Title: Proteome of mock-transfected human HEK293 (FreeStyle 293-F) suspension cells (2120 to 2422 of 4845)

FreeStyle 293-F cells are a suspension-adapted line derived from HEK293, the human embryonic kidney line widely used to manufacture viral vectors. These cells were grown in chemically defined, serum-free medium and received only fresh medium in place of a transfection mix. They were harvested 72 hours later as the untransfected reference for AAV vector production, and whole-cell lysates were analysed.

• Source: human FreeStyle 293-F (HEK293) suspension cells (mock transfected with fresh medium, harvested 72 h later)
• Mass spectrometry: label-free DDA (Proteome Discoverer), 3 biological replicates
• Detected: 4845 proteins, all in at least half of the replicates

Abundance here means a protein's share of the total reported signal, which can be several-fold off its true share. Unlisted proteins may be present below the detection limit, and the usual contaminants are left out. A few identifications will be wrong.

RBM33 (RNA-binding protein 33): 49 ppm; SEC16A (Protein transport protein Sec16A): 49 ppm; GOLGA3 (Golgin subfamily A member 3): 49 ppm; CYP51A1 (Lanosterol 14-alpha demethylase): 49 ppm; MSI2 (RNA-binding protein Musashi homolog 2): 49 ppm; S100A13 (Protein S100-A13): 49 ppm; PRRC2B (Protein PRRC2B): 49 ppm; POLD3 (DNA polymerase delta subunit 3): 49 ppm; EXOSC8 (Exosome complex component RRP43): 49 ppm; TOR1AIP2 (Torsin-1A-interacting protein 2): 49 ppm; GALM (Galactose mutarotase): 49 ppm; ATP6V1E1 (V-type proton ATPase subunit E 1): 49 ppm; NTMT1 (N-terminal Xaa-Pro-Lys N-methyltransferase 1): 49 ppm; ZNF24 (Zinc finger protein 24): 49 ppm; MAD1L1 (Mitotic spindle assembly checkpoint protein MAD1): 49 ppm; A0A669KAX9 (Ribosomal_L2_C domain-containing protein): 48 ppm; SNAP29 (Synaptosomal-associated protein 29): 48 ppm; SDSL (Serine dehydratase-like): 48 ppm; EXOC8 (Exocyst complex component 8): 48 ppm; PALS2 (Protein PALS2): 48 ppm; ADISSP (Adipose-secreted signaling protein): 48 ppm; DYNLT1 (Dynein light chain Tctex-type 1): 48 ppm.
MRPL4 (Large ribosomal subunit protein uL4m): 48 ppm; PREPL (Prolyl endopeptidase-like): 48 ppm; GSK3A (Glycogen synthase kinase-3 alpha): 48 ppm; RAB13 (Ras-related protein Rab-13): 48 ppm; PAPSS2 (Bifunctional 3'-phosphoadenosine 5'-phosphosulfate synthase 2): 48 ppm; VASP (Vasodilator-stimulated phosphoprotein): 48 ppm; EFHD2 (EF-hand domain-containing protein D2): 48 ppm; COX15 (Heme A synthase COX15): 47 ppm; RAB1A (Ras-related protein Rab-1A): 47 ppm; COMMD3-BMI1 (COMMD3-BMI1 readthrough): 47 ppm; PIGK (GPI-anchor transamidase): 47 ppm; PRKAR1A (cAMP-dependent protein kinase type I-alpha regulatory subunit): 47 ppm; DDX39A (ATP-dependent RNA helicase DDX39A): 47 ppm; ARFGAP1 (ADP-ribosylation factor GTPase-activating protein 1): 47 ppm; SEC11A (Signal peptidase complex catalytic subunit SEC11): 47 ppm; EXOC1 (Exocyst complex component 1): 47 ppm; FBN2 (Fibrillin-2): 47 ppm; NIPBL (Nipped-B protein): 47 ppm; SCO1 (Protein SCO1 homolog, mitochondrial): 47 ppm; ASCC1 (Activating signal cointegrator 1 complex subunit 1): 47 ppm; BRAT1 (Integrator complex assembly factor BRAT1): 47 ppm; ERGIC1 (Endoplasmic reticulum-Golgi intermediate compartment protein 1): 47 ppm.
TAF15 (TATA-binding protein-associated factor 2N): 47 ppm; FAM3C (Protein FAM3C): 47 ppm; GCLM (Glutamate--cysteine ligase regulatory subunit): 47 ppm; LSM8 (U6 snRNA-associated Sm-like protein LSm8): 47 ppm; COX7A2 (Cytochrome c oxidase subunit 7A2, mitochondrial): 47 ppm; DCTN4 (Dynactin subunit 4): 47 ppm; STK4 (Serine/threonine-protein kinase 4): 47 ppm; SCYL2 (SCY1-like protein 2): 47 ppm; FN3KRP (Ketosamine-3-kinase): 47 ppm; SUGP2 (SURP and G-patch domain-containing protein 2): 47 ppm; THOC3 (THO complex subunit 3): 47 ppm; CCDC6 (Coiled-coil domain-containing protein 6): 46 ppm; ATG3 (Ubiquitin-like-conjugating enzyme ATG3): 46 ppm; DERA (Deoxyribose-phosphate aldolase): 46 ppm; NKRF (NF-kappa-B-repressing factor): 46 ppm; DYNC1LI2 (Cytoplasmic dynein 1 light intermediate chain 2): 46 ppm; UBQLN2 (Ubiquilin-2): 46 ppm; ARG2 (Arginase-2, mitochondrial): 46 ppm; GMPPB (Mannose-1-phosphate guanylyltransferase catalytic subunit beta): 46 ppm; H2AZ2 (Histone H2A.V): 46 ppm; PDCD2L (Programmed cell death protein 2-like): 46 ppm; OSBPL11 (Oxysterol-binding protein-related protein 11): 46 ppm.
MTX2 (Metaxin-2): 46 ppm; PRPSAP1 (Phosphoribosyl pyrophosphate synthase-associated protein 1): 46 ppm; MRPL14 (Large ribosomal subunit protein uL14m): 46 ppm; PFDN5 (Prefoldin subunit 5): 46 ppm; DIP2B (Disco-interacting protein 2 homolog B): 46 ppm; PDCL3 (Phosducin-like protein 3): 46 ppm; BIRC6 (Dual E2 ubiquitin-conjugating enzyme/E3 ubiquitin-protein ligase BIRC6): 46 ppm; TMA16 (Translation machinery-associated protein 16): 46 ppm; ACOX1 (Peroxisomal acyl-coenzyme A oxidase 1): 46 ppm; PRKCD (Protein kinase C delta type): 45 ppm; GMPR2 (GMP reductase): 45 ppm; GNL2 (Nucleolar GTP-binding protein 2): 45 ppm; BRD4 (Bromodomain-containing protein 4): 45 ppm; DNAJC3 (DnaJ homolog subfamily C member 3): 45 ppm; RAD21 (Double-strand-break repair protein rad21 homolog): 45 ppm; ROCK2 (Rho-associated protein kinase 2): 45 ppm; ATPAF1 (ATP synthase mitochondrial F1 complex assembly factor 1): 45 ppm; SELENBP1 (Methanethiol oxidase): 45 ppm; NDC1 (Nucleoporin NDC1): 45 ppm; AGFG1 (Arf-GAP domain and FG repeat-containing protein 1): 45 ppm; AP2S1 (AP complex subunit sigma): 45 ppm; ADAMTS1 (A disintegrin and metalloproteinase with thrombospondin motifs 1): 45 ppm.
SRP19 (Signal recognition particle 19 kDa protein): 45 ppm; EPS15 (Epidermal growth factor receptor substrate 15): 45 ppm; ATL3 (Atlastin-3): 45 ppm; CCDC25 (Coiled-coil domain-containing protein 25): 45 ppm; GBA1 (Lysosomal acid glucosylceramidase): 45 ppm; PSPH (O-phosphoserine phosphohydrolase): 45 ppm; SCYL1 (N-terminal kinase-like protein): 44 ppm; LRWD1 (Leucine-rich repeat and WD repeat-containing protein 1): 44 ppm; SLC35B2 (Adenosine 3'-phospho 5'-phosphosulfate transporter 1): 44 ppm; MRPL23 (Large ribosomal subunit protein uL23m): 44 ppm; PELO (Protein pelota homolog): 44 ppm; NPM3 (Nucleoplasmin-3): 44 ppm; IPO8 (Importin-8): 44 ppm; NISCH (Nischarin): 44 ppm; GTF2F2 (General transcription factor IIF subunit 2): 44 ppm; GTF3C2 (General transcription factor 3C polypeptide 2): 44 ppm; CRTAP (Cartilage-associated protein): 44 ppm; LSM2 (U6 snRNA-associated Sm-like protein LSm2): 44 ppm; NUP85 (Nuclear pore complex protein Nup85): 44 ppm; PPP1R8 (Nuclear inhibitor of protein phosphatase 1): 44 ppm; CLCC1 (Chloride channel CLIC-like protein 1): 44 ppm; PRXL2A (Peroxiredoxin-like 2A): 44 ppm.
TMSB10 (Thymosin beta-10): 44 ppm; TIGAR (Fructose-2,6-bisphosphatase TIGAR): 44 ppm; NELFCD (Negative elongation factor C/D): 44 ppm; ADNP (Activity-dependent neuroprotector homeobox protein): 44 ppm; HELLS (Lymphoid-specific helicase): 44 ppm; MECR (Enoyl-[acyl-carrier-protein] reductase, mitochondrial): 44 ppm; MAP7D1 (MAP7 domain-containing protein 1): 44 ppm; A0A087WV05 (c-Myc-binding protein): 43 ppm; ANKFY1 (Rabankyrin-5): 43 ppm; EXOC4 (Exocyst complex component 4): 43 ppm; NID2 (Nidogen-2): 43 ppm; PRPF38B (Pre-mRNA-splicing factor 38B): 43 ppm; UBE2E2 (Ubiquitin-conjugating enzyme E2 E2): 43 ppm; HYPK (Huntingtin-interacting protein K): 43 ppm; IFT27 (Intraflagellar transport protein 27 homolog): 43 ppm; SORT1 (Sortilin): 43 ppm; ARFGAP2 (ADP-ribosylation factor GTPase-activating protein 2): 43 ppm; EIF2B2 (Translation initiation factor eIF2B subunit beta): 43 ppm; CIP2A (Protein CIP2A): 43 ppm; MBNL1 (Muscleblind-like protein 1): 43 ppm; CCDC58 (Coiled-coil domain-containing protein 58): 43 ppm; PPM1B (Protein-serine/threonine phosphatase): 43 ppm.
NDUFS7 (NADH dehydrogenase [ubiquinone] iron-sulfur protein 7, mitochondrial): 43 ppm; PHF3 (PHD finger protein 3): 43 ppm; VPS45 (Vacuolar protein sorting-associated protein 45): 43 ppm; POLA1 (DNA polymerase): 43 ppm; NDUFAF3 (NADH dehydrogenase [ubiquinone] 1 alpha subcomplex assembly factor 3): 43 ppm; RAB4A (Ras-related protein Rab-4A): 43 ppm; STXBP1 (Syntaxin-binding protein 1): 42 ppm; WRNIP1 (ATPase WRNIP1): 42 ppm; HSPG2 (Basement membrane-specific heparan sulfate proteoglycan core protein): 42 ppm; TTC38 (Tetratricopeptide repeat protein 38): 42 ppm; EMC2 (ER membrane protein complex subunit 2): 42 ppm; DDX52 (Probable ATP-dependent RNA helicase DDX52): 42 ppm; RAB21 (Ras-related protein Rab-21): 42 ppm; PAWR (PRKC apoptosis WT1 regulator protein): 42 ppm; RSRC2 (Arginine/serine-rich coiled-coil protein 2): 42 ppm; GNA11 (Guanine nucleotide-binding protein subunit alpha-11): 42 ppm; PBK (Lymphokine-activated killer T-cell-originated protein kinase): 42 ppm; MRPL49 (Large ribosomal subunit protein mL49): 42 ppm; RELA (Transcription factor p65): 42 ppm; RRP1 (Ribosomal RNA processing protein 1 homolog A): 42 ppm; SCAF1 (Splicing factor, arginine/serine-rich 19): 42 ppm; NELFB (Negative elongation factor B): 42 ppm.
MAVS (Mitochondrial antiviral-signaling protein): 42 ppm; PRKRA (Interferon-inducible double-stranded RNA-dependent protein kinase activator A): 42 ppm; TBC1D15 (TBC1 domain family member 15): 42 ppm; CLU (Clusterin): 42 ppm; DKC1 (H/ACA ribonucleoprotein complex subunit DKC1): 42 ppm; NUDCD3 (NudC domain-containing protein 3): 42 ppm; MRPS35 (Small ribosomal subunit protein mS35): 42 ppm; SDCBP (Syntenin-1): 42 ppm; MRPL10 (Large ribosomal subunit protein uL10m): 41 ppm; TOP2A (DNA topoisomerase 2-alpha): 41 ppm; ILKAP (Integrin-linked kinase-associated serine/threonine phosphatase 2C): 41 ppm; ARFIP2 (Arfaptin-2): 41 ppm; ZNRD2 (Protein ZNRD2): 41 ppm; UBL4A (Ubiquitin-like protein 4A): 41 ppm; CBL (E3 ubiquitin-protein ligase CBL): 41 ppm; TBC1D13 (TBC1 domain family member 13): 41 ppm; ARID1A (AT-rich interactive domain-containing protein 1A): 41 ppm; TRIM25 (E3 ubiquitin/ISG15 ligase TRIM25): 41 ppm; LAMTOR2 (Ragulator complex protein LAMTOR2): 41 ppm; ORC3 (Origin recognition complex subunit 3): 41 ppm; HK2 (Hexokinase-2): 41 ppm; RRP15 (RRP15-like protein): 41 ppm.
RNF214 (RING finger protein 214): 41 ppm; ILK (Integrin-linked protein kinase): 41 ppm; TEX10 (Testis-expressed protein 10): 41 ppm; NADK2 (NAD kinase 2, mitochondrial): 41 ppm; WDR26 (WD repeat-containing protein 26): 41 ppm; MRPS28 (28S ribosomal protein S28, mitochondrial): 41 ppm; OSTC (Oligosaccharyltransferase complex subunit): 41 ppm; EIF2D (Eukaryotic translation initiation factor 2D): 41 ppm; NPTXR (Neuronal pentraxin receptor): 41 ppm; PHKB (Phosphorylase b kinase regulatory subunit beta): 41 ppm; SLC27A4 (Long-chain fatty acid transport protein 4): 41 ppm; BABAM2 (BRCA1-A complex subunit BRE): 41 ppm; NOL9 (Polynucleotide 5'-hydroxyl-kinase NOL9): 41 ppm; ACSL1 (Long-chain-fatty-acid--CoA ligase 1): 41 ppm; CHAF1B (Chromatin assembly factor 1 subunit B): 41 ppm; UBFD1 (Ubiquitin domain-containing protein UBFD1): 41 ppm; PPP2R1B (Serine/threonine-protein phosphatase 2A 65 kDa regulatory subunit A beta isoform): 41 ppm; NDUFS4 (NADH dehydrogenase [ubiquinone] iron-sulfur protein 4, mitochondrial): 41 ppm; USP15 (Ubiquitin carboxyl-terminal hydrolase 15): 41 ppm; UBE2Z (Ubiquitin-conjugating enzyme E2 Z): 41 ppm; LPP (Lipoma-preferred partner): 41 ppm; TOMM7 (Mitochondrial import receptor subunit TOM7 homolog): 41 ppm.
FKBP2 (Peptidyl-prolyl cis-trans isomerase FKBP2): 40 ppm; TFB1M (Dimethyladenosine transferase 1, mitochondrial): 40 ppm; XRCC4 (DNA repair protein XRCC4): 40 ppm; OARD1 (ADP-ribose glycohydrolase OARD1): 40 ppm; GLMN (Glomulin): 40 ppm; C15orf38-AP3S2 (Arpin): 40 ppm; ZC3H13 (Zinc finger CCCH domain-containing protein 13): 40 ppm; SMAP (Small acidic protein): 40 ppm; RAI14 (Ankycorbin): 40 ppm; ACAA1 (3-ketoacyl-CoA thiolase, peroxisomal): 40 ppm; GNPAT (Dihydroxyacetone phosphate acyltransferase): 40 ppm; SCAF4 (SR-related and CTD-associated factor 4): 40 ppm; COQ8A (Atypical kinase COQ8A, mitochondrial): 40 ppm; MON2 (Protein MON2 homolog): 40 ppm; DYNLL2 (Dynein light chain 2, cytoplasmic): 40 ppm; F5H5P2 (2-oxoisovalerate dehydrogenase subunit alpha): 40 ppm; CXCR4 (C-X-C chemokine receptor type 4): 40 ppm; PPIL3 (Peptidyl-prolyl cis-trans isomerase-like 3): 40 ppm; ZNG1B (Zinc-regulated GTPase metalloprotein activator 1B): 40 ppm; CBFB (Core-binding factor subunit beta): 40 ppm; HIP1 (Huntingtin-interacting protein 1): 40 ppm; MRPL41 (Large ribosomal subunit protein mL41): 40 ppm.
POFUT1 (GDP-fucose protein O-fucosyltransferase 1): 40 ppm; PMVK (Phosphomevalonate kinase): 40 ppm; PPP6R2 (Serine/threonine-protein phosphatase 6 regulatory subunit 2): 40 ppm; DNAJC10 (DnaJ homolog subfamily C member 10): 40 ppm; CCNB1 (G2/mitotic-specific cyclin-B1): 40 ppm; FLOT1 (Flotillin): 40 ppm; PDLIM3 (PDZ and LIM domain protein 3): 40 ppm; AUP1 (Lipid droplet-regulating VLDL assembly factor AUP1): 40 ppm; ATP6V1H (V-type proton ATPase subunit H): 40 ppm; SCAMP2 (Secretory carrier-associated membrane protein 2): 40 ppm; ACAD11 (Acyl-CoA dehydrogenase family member 11): 40 ppm; ELMOD2 (ELMO domain-containing protein 2): 40 ppm; MINPP1 (Multiple inositol polyphosphate phosphatase 1): 40 ppm; TP53BP1 (TP53-binding protein 1): 40 ppm; TPMT (Thiopurine S-methyltransferase): 40 ppm; CENPV (Centromere protein V): 40 ppm; ANAPC7 (Anaphase-promoting complex subunit 7): 40 ppm; NIP7 (60S ribosome subunit biogenesis protein NIP7 homolog): 39 ppm; SLC4A1AP (Kanadaptin): 39 ppm; SNTB2 (Beta-2-syntrophin): 39 ppm; EZH2 (Histone-lysine N-methyltransferase EZH2): 39 ppm; DICER1 (Endoribonuclease Dicer): 39 ppm.
RAB5A (Ras-related protein Rab-5A): 39 ppm; PVR (Poliovirus receptor): 39 ppm; AKT1 (RAC-alpha serine/threonine-protein kinase): 39 ppm; DCHS1 (Protocadherin-16): 39 ppm; MRPL50 (Large ribosomal subunit protein mL50): 39 ppm; RUFY3 (Protein RUFY3): 39 ppm; DCPS (m7GpppX diphosphatase): 39 ppm; AQR (RNA helicase aquarius): 39 ppm; HMGA1 (High mobility group protein HMG-I/HMG-Y): 39 ppm; POLR1E (DNA-directed RNA polymerase I subunit RPA49): 39 ppm; ASF1A (Histone chaperone ASF1A): 39 ppm; ATL2 (Atlastin-2): 39 ppm; LANCL2 (LanC-like protein 2): 39 ppm; STRN (Striatin): 39 ppm; DNAJA3 (DnaJ homolog subfamily A member 3, mitochondrial): 39 ppm; CDC27 (Cell division cycle 27, isoform CRA_c): 39 ppm; TRAPPC8 (Trafficking protein particle complex subunit 8): 39 ppm; PAK1 (Serine/threonine-protein kinase PAK 1): 39 ppm; PRIM1 (DNA primase): 39 ppm; TKFC (Triokinase/FMN cyclase): 39 ppm; BNIP1 (Vesicle transport protein SEC20): 39 ppm; GTF3C5 (General transcription factor 3C polypeptide 5): 38 ppm.
AKAP8L (A-kinase anchor protein 8-like): 38 ppm; MBD3 (Methyl-CpG-binding domain protein 3): 38 ppm; FNTA (Protein farnesyltransferase/geranylgeranyltransferase type-1 subunit alpha): 38 ppm; NAGK (N-acetyl-D-glucosamine kinase): 38 ppm; PAPOLA (Poly(A) polymerase alpha): 38 ppm; DSG2 (Desmoglein-2): 38 ppm; TPX2 (Targeting protein for Xklp2): 38 ppm; OGT (UDP-N-acetylglucosamine--peptide N-acetylglucosaminyltransferase 110 kDa subunit): 38 ppm; GGA1 (ADP-ribosylation factor-binding protein GGA1): 38 ppm; USP11 (Ubiquitin carboxyl-terminal hydrolase): 38 ppm; NLGN2 (Neuroligin-2): 38 ppm; CLPX (ATP-dependent clpX-like chaperone, mitochondrial): 38 ppm; HSPA14 (Heat shock 70 kDa protein 14): 38 ppm; METTL3 (N(6)-adenosine-methyltransferase catalytic subunit METTL3): 38 ppm; B2M (Beta-2-microglobulin): 38 ppm; TMCO1 (Calcium load-activated calcium channel): 38 ppm; XPO6 (Exportin-6): 38 ppm; NELFA (Negative elongation factor A): 38 ppm; MRPL48 (Large ribosomal subunit protein mL48): 38 ppm; SMARCA1 (SWI/SNF-related matrix-associated actin-dependent regulator of chromatin subfamily A member 1): 38 ppm; PSMG1 (Proteasome assembly chaperone 1): 38 ppm; RAB5B (Ras-related protein Rab-5B): 38 ppm.
RNASET2 (Ribonuclease T2): 38 ppm; CCDC22 (Coiled-coil domain-containing protein 22): 38 ppm; ARIH1 (E3 ubiquitin-protein ligase ARIH1): 38 ppm; LAMP1 (Lysosome-associated membrane glycoprotein 1): 38 ppm; AKT1S1 (Proline-rich AKT1 substrate 1): 38 ppm; PEF1 (Peflin): 37 ppm; LYRM7 (Complex III assembly factor LYRM7): 37 ppm; NDUFB4 (NADH dehydrogenase [ubiquinone] 1 beta subcomplex subunit 4): 37 ppm; ACTR10 (Actin-related protein 10): 37 ppm; GCAT (2-amino-3-ketobutyrate coenzyme A ligase, mitochondrial): 37 ppm; HOOK1 (Protein Hook homolog 1): 37 ppm; EXOC2 (Exocyst complex component 2): 37 ppm; MRPS7 (Small ribosomal subunit protein uS7m): 37 ppm; SPCS1 (Microsomal signal peptidase 12 kDa subunit): 37 ppm; HGH1 (Protein HGH1 homolog): 37 ppm; FARP1 (FERM, ARHGEF and pleckstrin domain-containing protein 1): 37 ppm; OXA1L (Mitochondrial inner membrane protein OXA1L): 37 ppm.